## Dpp9 – Dipeptidyl peptidase 9 in Mus musculus

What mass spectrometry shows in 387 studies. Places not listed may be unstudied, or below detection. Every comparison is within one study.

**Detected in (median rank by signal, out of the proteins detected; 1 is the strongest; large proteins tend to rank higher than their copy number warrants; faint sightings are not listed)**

• primary neurons; #400 of 9200 (1 study)
• MIN6 cells; #600 of 8300 (1 study)
• primary myoblasts; #690 of 6000 (1 study)
• embryo head; #1000 of 7400 (1 study)
• blood myeloid cells; #1100 of 6000 (1 study)
• B16-F10 cells; #1400 of 7400 (1 study)
• bone marrow inflammatory monocytes; #1400 of 6700 (1 study)
• spinal cord macrophages; #1500 of 8400 (1 study)
• B16 cells; #1300 of 5600 (1 study)
• B cells; #1400 of 6800 (2 studies, 1100 to 1800)
• NSC-34 cells; #1500 of 6300 (1 study)
• cortical astrocytes; #1600 of 6500 (1 study)
• pancreatic islets; #1700 of 7200 (4 studies, 1300 to 2700)
• LLC cells; #1500 of 5500 (1 study)
• Th2 cells; #1700 of 7200 (2 studies, 1600 to 1900)
• MutuDC cells; #1800 of 6400 (1 study)
• ML-1 cells; #1800 of 7000 (1 study)
• activated B cells; #2000 of 7800 (2 studies, 1400 to 2500)
• lymph node T cells; #2000 of 7000 (1 study)
• diaphragm; #1900 of 6100 (1 study)
• alveolar type 2 cells; #1500 of 3700 (1 study)
• induced regulatory T cells; #1500 of 3800 (1 study)
• pericytes; #1700 of 5000 (1 study)
• preosteoclasts; #1800 of 5600 (1 study)
• triceps brachii muscle; #1100 of 2000 (1 study)
• blood progenitor cells; #2300 of 8300 (1 study)
• C2C12 myoblasts; #1100 of 1700 (1 study)
• iKras PDAC cells; #1800 of 5100 (1 study)
• Ba/F3 cells; #1900 of 5300 (2 studies, 1500 to 2200)
• rectus femoris muscle; #1300 of 2700 (1 study)
• fibroblasts; #2100 of 6400 (2 studies, 1700 to 2400)
• N9 microglia; #2100 of 6300 (1 study)
• AML cells; #1900 of 5600 (1 study)
• cancer-associated fibroblasts; #1900 of 5500 (1 study)
• cytotoxic T cells; #2100 of 6600 (5 studies, 1800 to 2500)
• C2C12 cells; #2100 of 6100 (2 studies, 1700 to 2400)
• pancreas; #2200 of 7000 (3 studies, 1200 to 2400)
• CD4+ T cells; #2200 of 7100 (7 studies, 1400 to 2900)
• colon (Mus musculus with Citrobacter rodentium); #1900 of 4700 (1 study)
• activated splenocytes; #2000 of 5000 (1 study)
• bone marrow neutrophils; #1700 of 3800 (2 studies, 1300 to 2100)
• thalamus; #2600 of 8800 (1 study)
• tenocytes; #2200 of 6200 (1 study)
• spleen B cells; #2200 of 5900 (2 studies, 2000 to 2400)
• tibialis anterior muscle; #1200 of 1900 (1 study)
• natural killer cells; #1900 of 4600 (2 studies, 1600 to 2300)
• alveolar macrophages; #1900 of 4000 (1 study)
• bone marrow monocytes; #1900 of 4100 (1 study)
• embryonic fibroblasts; #2400 of 6500 (16 studies, middle half 2000 to 3200)
• thymus; #2600 of 7800 (3 studies, 1800 to 4100)
• gastrocnemius muscle; #1800 of 3400 (3 studies, 1200 to 2500)
• γδT17 cells; #2400 of 6100 (1 study)
• NIH-3T3 cells; #2400 of 5800 (4 studies, 2100 to 3300)
• heart left ventricle; #2200 of 5000 (3 studies, 1300 to 2900)
• skin fibroblasts; #2300 of 5400 (1 study)
• muscle stem cells; #2600 of 6900 (1 study)
• visceral adipose tissue; #2900 of 8700 (1 study)
• cerebral cortex; #2600 of 6700 (6 studies, 1800 to 3600)
• naive CD8+ T cells; #2200 of 4700 (2 studies, 1600 to 2800)
• BMA3.1A7 cells; #2400 of 5500 (1 study)
• CD8+ T cells; #2600 of 6700 (11 studies, middle half 2000 to 3200)
• spleen T cells; #1900 of 3300 (1 study)
• retinal progenitor cells; #2200 of 4700 (1 study)
• subcutaneous adipose tissue; #3000 of 8700 (1 study)
• synovial fluid cells; #1800 of 3100 (1 study)
• immortalized bone marrow-derived macrophages; #2300 of 5100 (3 studies, 1500 to 3900)
• leukemia stem cells; #2500 of 6100 (2 studies, 1800 to 3200)
• neuroblastoma tumor; #3000 of 8200 (2 studies, 2300 to 3600)
• T cells; #2600 of 6100 (3 studies, 2000 to 2900)
• Th17 cells; #2600 of 6000 (1 study)
• E0771 cells; #2600 of 6000 (1 study)
• CLU177 cells; #2100 of 4100 (1 study)
• lung neutrophils; #2100 of 4000 (2 studies, 1800 to 2400)
• MH22a cells; #2700 of 6300 (1 study)
• liver; #2500 of 5700 (56 studies, middle half 2300 to 3300)
• posterior presomitic mesoderm; #2900 of 7400 (1 study)
• reticulocytes; #1800 of 2700 (1 study)
• neocortex; #2500 of 5100 (1 study)
• right ventricle; #2400 of 4900 (2 studies, 2200 to 2600)
• T-cell blasts; #2200 of 4100 (1 study)
• granulosa cells; #2000 of 3200 (1 study)
• bone marrow; #3000 of 7600 (2 studies, 3000 to 3100)
• right atrium; #2600 of 5500 (2 studies)
• mast cells; #2800 of 6600 (1 study)
• left atrium; #2600 of 5300 (2 studies, 2400 to 2700)
• peritoneal mast cells; #2400 of 4700 (1 study)
• striatum; #2800 of 6500 (5 studies, 2400 to 4000)
• bone marrow-derived macrophages; #2800 of 6300 (6 studies, 2200 to 3200)
• dorsal root ganglion; #3100 of 7900 (3 studies, 1600 to 4500)
• embryonic cerebral cortex; #2800 of 6200 (2 studies, 1800 to 3700)
• spinal cord neural stem cells; #2600 of 5400 (1 study)
• left ventricle; #2500 of 4900 (3 studies, 2100 to 3100)
• prefrontal cortex; #2700 of 5600 (4 studies, 2200 to 2900)
• heart infarct border zone; #1900 of 2900 (1 study)
• skeletal muscle; #2100 of 3600 (7 studies, 1200 to 3700)
• lymph node fibroblastic reticular cells; #1900 of 2800 (1 study)
• marginal zone B cells; #2500 of 4900 (1 study)
• peritoneal macrophages; #3000 of 6800 (1 study)
• splenic marginal zone B cells; #2500 of 4900 (1 study)
• peripheral nerve; #1900 of 2900 (1 study)
• soleus muscle; #2500 of 4800 (5 studies, 1500 to 3100)
• IMG microglial cells; #3200 of 7700 (2 studies, 2800 to 3600)
• midbrain; #2600 of 5100 (1 study)
• stomach; #3200 of 7700 (3 studies, 3100 to 3400)
• colon epithelial cells; #3000 of 6800 (3 studies, 2600 to 3100)
• lineage-negative bone marrow cells; #2300 of 4000 (1 study)
• Hepa 1-6 cells; #3200 of 7800 (1 study)
• blood basophils; #2200 of 3700 (1 study)
• spleen; #3200 of 7500 (9 studies, middle half 1900 to 3500)
• small cell lung cancer cells; #2800 of 5700 (1 study)
• ileum; #2900 of 6100 (1 study)
• somites; #3200 of 7500 (1 study)
• quadriceps muscle; #2100 of 3100 (3 studies, 1400 to 2600)
• cortical neurons (Mus musculus with West Nile virus); #2600 of 4800 (1 study)
• bone marrow-derived dendritic cells; #2100 of 3200 (1 study)
• calvarial osteoblasts; #2600 of 4800 (1 study)
• colon; #3500 of 8800 (3 studies, 3500 to 4200)
• glomeruli; #3700 of 9700 (1 study)
• lung fibroblasts; #3200 of 7100 (1 study)
• cultured microglia; #3200 of 7000 (1 study)
• peritoneal exudate cells; #2600 of 4700 (1 study)
• anterior presomitic mesoderm; #3300 of 7500 (1 study)
• dentate gyrus; #2600 of 4700 (1 study)
• distal colon; #3000 of 6000 (1 study)
• heart; #2700 of 4800 (13 studies, middle half 2400 to 2900)
• small intestine; #3000 of 6000 (2 studies, 2800 to 3100)
• lung tumor; #2900 of 5500 (1 study)
• muscle; #2300 of 3500 (1 study)
• large intestine; #3300 of 7300 (1 study)
• cardiomyocytes; #2900 of 5800 (2 studies, 2200 to 3600)
• AML12 cells; #2900 of 5800 (2 studies, 2100 to 3800)
• pancreatic cancer organoids; #2800 of 5100 (1 study)
• BV-2 cells; #3100 of 6200 (3 studies, 3100 to 3200)
• cultured hippocampal neurons; #2600 of 4400 (1 study)
• proximal colon; #3100 of 5900 (1 study)
• corpus callosum; #2900 of 5100 (2 studies, 2700 to 3000)
• nucleus accumbens; #2900 of 5400 (1 study)
• brain; #3100 of 6000 (25 studies, middle half 2800 to 3400)
• thoracic aorta; #3600 of 7900 (1 study)
• J774A.1 cells; #3100 of 5900 (1 study)
• bone marrow pro/pre-B cells; #2600 of 4200 (1 study)
• hippocampus; #3000 of 5500 (17 studies, middle half 1900 to 3300)
• retina; #3200 of 6100 (3 studies, 2300 to 4100)
• Hoxb8-derived neutrophils; #2600 of 3900 (1 study)
• head; #3100 of 5800 (1 study)
• hematopoietic progenitor cells; #3400 of 6600 (1 study)
• neural stem cells; #3300 of 6200 (2 studies, 2400 to 4100)
• brown adipose tissue; #3700 of 7900 (1 study)
• sciatic nerve; #3400 of 6700 (4 studies, 1500 to 4200)
• nucleus pulposus; #2700 of 4300 (1 study)
• LM3 cells; #3200 of 5800 (1 study)
• lung; #3400 of 6300 (13 studies, middle half 3300 to 3400)
• cecum; #2800 of 4200 (1 study)
• embryonic stem cells; #3600 of 7200 (7 studies, 3300 to 5100)
• microglia; #3400 of 6200 (7 studies, 2000 to 6500)
• gonadal adipose tissue; #3500 of 6400 (1 study)
• Neuro-2a cells; #3700 of 7200 (2 studies, 3300 to 4100)
• kidney glomerulus; #4100 of 8800 (1 study)
• gastruloids; #3300 of 5500 (1 study)
• embryo; #3400 of 5700 (1 study)
• cortical neurons; #3300 of 5400 (3 studies, 3100 to 3600)
• kidney; #3700 of 6600 (12 studies, middle half 3400 to 4200)
• RAW264.7 cells; #3300 of 5500 (2 studies)
• pancreatic cancer cells; #3800 of 7100 (1 study)
• hypothalamus; #3800 of 7100 (3 studies, 3700 to 3900)
• intestine; #3600 of 6200 (2 studies, 2600 to 4600)
• activated CD4+ T cells; #3100 of 4800 (1 study)
• subcutaneous white adipose tissue; #3500 of 6100 (3 studies, 3400 to 4000)
• forebrain; #4000 of 7600 (1 study)
• hepatocytes; #4100 of 7700 (2 studies, 3100 to 5000)
• immortalized macrophages; #3300 of 4900 (1 study)
• Hoxb8 progenitor cells; #3200 of 4800 (1 study)
• femur; #3700 of 6200 (1 study)
• hepatoma cells; #4400 of 8600 (1 study)
• hippocampal neurons; #4100 of 7300 (2 studies, 4000 to 4100)
• epididymal white adipose tissue; #3500 of 5500 (4 studies, 2500 to 4300)
• aorta; #3300 of 4800 (1 study)
• lung adenocarcinoma cells; #3600 of 5500 (1 study)
• podocytes; #4100 of 7400 (1 study)
• cardiac outflow tract; #3900 of 6200 (1 study)
• cortex; #4100 of 6700 (1 study)
• spinal cord stem cell cultures; #4500 of 7700 (1 study)
• mini-oocytes; #4000 of 6000 (1 study)
• adipose tissue; #4100 of 6500 (1 study)
• pelvis; #4000 of 6100 (1 study)
• forearm bone; #4100 of 6400 (1 study)
• liver sinusoidal endothelial cells; #4200 of 6500 (1 study)
• spermatogonia; #4500 of 7300 (1 study)
• CGR8 cells; #4100 of 6000 (1 study)
• gonadal white adipocytes; #4700 of 7600 (1 study)
• kidney tubules; #4300 of 6600 (1 study)
• ovary; #4100 of 5900 (1 study)
• splenic red pulp macrophages; #4400 of 6400 (1 study)
• testis; #5500 of 9500 (2 studies, 5100 to 6000)
• brain endothelial cells; #4900 of 7200 (1 study)
• intestinal epithelial cells; #5000 of 7300 (1 study)

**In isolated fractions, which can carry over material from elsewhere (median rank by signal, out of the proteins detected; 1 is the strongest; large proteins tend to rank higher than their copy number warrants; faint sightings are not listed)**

• hippocampus, cytosol; #330 of 7800 (1 study)
• cerebral cortex, cytosol; #400 of 8200 (1 study)
• cerebral cortex, synaptosomes; #720 of 8100 (1 study)
• hippocampus, synaptosomes; #850 of 8100 (1 study)
• heart, membranes; #510 of 2700 (1 study)
• gastrocnemius muscle, soluble fraction; #810 of 4300 (1 study)
• brain endothelial cells, extracellular vesicles; #1100 of 4900 (1 study)
• primary myoblasts, cytoplasm; #1100 of 3800 (1 study)
• heart left ventricle, soluble fraction; #1500 of 5500 (1 study)
• bone marrow, cytoplasm; #1900 of 7300 (1 study)
• cerebral cortex, synaptoneurosomes; #2500 of 8600 (1 study)

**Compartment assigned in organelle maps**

• cytoplasm; liver
• 60s ribosomal subunit; E14TG2a cells
• 60S ribosome; E14TG2a cells

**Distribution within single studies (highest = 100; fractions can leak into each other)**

• liver 100, brain 85, kidney 54
• BV-2 cells 100, cultured microglia 78, microglia 47
• skeletal muscle 100, heart 82, liver 79, stomach 63, down to kidney 44
• dorsal root ganglion 100, dorsal spinal cord 70, sciatic nerve 22, paw skin 18
• fractions of neural stem cells: cytosol 100, whole 49, nucleus 12

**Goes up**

• rapamycin vs no rapamycin, both with anti-IgM + anti-CD40 + IL-4 — primary B cells from mouse lymph nodes, activated in culture — 1.6× (n=3)
• 4 weeks vs 1 week of age — brain of C57BL/6J mice — 1.6× (n=9)
• 48 h of epiblast-like cell induction vs untreated — mouse embryonic stem cells (E14TG2a) differentiated towards epiblast-like cells — 1.7× (n=4)
• 72 h of epiblast-like cell induction vs untreated — mouse embryonic stem cells (E14TG2a) differentiated towards epiblast-like cells — 2× (n=4)
• serum/LIF steady state vs 2iL ground state — mouse E14Tg2a embryonic stem cells — 1.8× (n=3)
• epiblast-like cells (48 h differentiation) vs naive embryonic stem cells, both wild type — epiblast-like cells differentiated for 48 h from mouse J1 embryonic stem cells vs naive mouse J1 embryonic stem cells cultured in 2i/LIF — 2.2× (n=3)
• 4 weeks high-fat diet then 4 weeks chow vs 8 weeks regular chow — epididymal visceral white adipose tissue of mice — 1.9× (n=5)
• 96 h vs 0 h — mouse embryonic stem cell-derived gastruloids — 1.6× (n=3)
• 120 h vs 0 h — mouse embryonic stem cell-derived gastruloids — 1.7× (n=3)
• medium from Atg7 knockout adipocytes vs medium from wild type adipocytes, both on high-fat diet — medium conditioned for 24 h by gonadal white adipose tissue adipocytes from high-fat-diet-fed mice — 1.6× (n=4)
• day 4 neutrophils vs day 0 progenitors, control cells — neutrophils differentiated from mouse Hoxb8 cells for 4 days vs mouse Hoxb8 cell-derived progenitors, before differentiation — 1.6× (n=3)
• differentiated enterocyte-like state (Wnt inhibition with IWP-2) vs crypt-like state (Wnt stimulation with CHIR99021) — mini-gut organoids grown from mouse Lgr5+ intestinal stem cells in Matrigel — 1.5× (n=3)
• differentiated (Wnt inhibition, IWP-2) vs crypt-like (Wnt stimulation, CHIR99021) — mini-gut organoids grown in Matrigel from mouse Lgr5+ intestinal stem cells — 1.5× (n=3)
• Apc/Smad4 intestinal cancer cachexia vs wild-type littermates, females — liver of C57BL/6N-background mice — 1.3× (n=2)
• C26 tumour-bearing cachexia vs PBS control, both vehicle-treated — liver of adult male CD2F1 mice — 1.5× (n=4)
• 450 mOsm/l medium vs 350 mOsm/l control, both at 37 °C — quiescent primary lung fibroblasts from mice, grown to confluence in culture — 1.3× (n=2)
• Pkp2 conditional knockout vs control — right ventricle of mice — 1.4× (n=5)

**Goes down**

• TLR9 ligand added vs none, in wild-type B cells stimulated with anti-IgM and anti-CD40 — splenic CD23+ B cells from mice, purified and stimulated in vitro — 1.4× (n=4)
• TLR9 ligand added vs none, in Rock1 knockout B cells stimulated with anti-IgM and anti-CD40 — splenic CD23+ B cells from mice, purified and stimulated in vitro — 1.4× (n=4)
• anti-IgM + anti-CD40 + IL-4 (40 h) vs naive — B cells purified from lymph nodes of adult C57BL/6 mice — 1.5× (n=3)
• wild-type C. rodentium-attached cells (6 dpi) vs uninfected — EpCAM+ colonic epithelial cells sorted from distal colon of C57BL/6 mice — 1.5× (n=3)
• CRM12 C. rodentium-attached cells (6 dpi) vs uninfected — EpCAM+ colonic epithelial cells sorted from distal colon of C57BL/6 mice — 1.6× (n=3)
• CYLD-deficient vs wild-type, day 3 of reprogramming — mouse embryonic fibroblasts and early iPSC colonies during reprogramming with Yamanaka factors — 1.8× (n=3)
• CYLD-deficient vs wild-type, day 4 of reprogramming — mouse embryonic fibroblasts and early iPSC colonies during reprogramming with Yamanaka factors — 1.7× (n=3)
• 2i + LIF medium vs serum + LIF medium — 46C mouse embryonic stem cells — 1.8× (n=2)
• 32 °C vs 37 °C, both in 350 mOsm/l medium — quiescent primary lung fibroblasts from mice, grown to confluence in culture — 1.5× (n=2)
• postnatal day 5 vs day 2 — oocytes isolated from mouse ovaries — 1.5× (n=6)

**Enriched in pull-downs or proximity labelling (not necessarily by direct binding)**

• HRP-coated E. coli phagosome labeling vs unlabeled E. coli control — phagosome lumen proximity-labeling pull-downs from immortalized mouse bone marrow-derived macrophages — quantified only in HRP E. coli (n=3)

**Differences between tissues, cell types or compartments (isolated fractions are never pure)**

• cerebellum vs frontal cortex — Mus musculus — 1.6× lower (n=8)
• kidney vs brain — Mus musculus — 1.6× lower (n=2)
• kidney vs liver, ZT7 — Mus musculus nuclear extract — 2.3× lower (n=3)
• nucleus vs whole cell input — mouse neural stem cells — 4.1× lower (n=4)
• nucleus vs cytosol — mouse neural stem cells — 8.3× lower (n=4)
• exosomes vs parental cell lysate — Mus musculus T-cell blasts — 2.6× higher (n=3)
• TIS vs parental cell lysate — Mus musculus T-cell blasts — 2.6× lower (n=3)
• exosomes vs parental cell lysate — Mus musculus T-cell blasts — 2.4× lower (n=3)